## Candida albicans orf19.6867, Cytochrome b5 heme-binding domain-containing protein [A0A1D8PHE5]

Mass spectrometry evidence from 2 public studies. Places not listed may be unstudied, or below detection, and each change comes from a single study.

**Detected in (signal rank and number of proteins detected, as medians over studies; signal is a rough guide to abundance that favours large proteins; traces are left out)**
* cultured cells  #790 of 3300 (1 study)
* bone marrow-derived macrophages (Mus musculus with Candida albicans)  #3100 of 9300 (1 study)

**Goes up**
* Candida albicans SC5314 cells; YNB-NAG vs YNB minimal medium: 3.2-fold (n=4)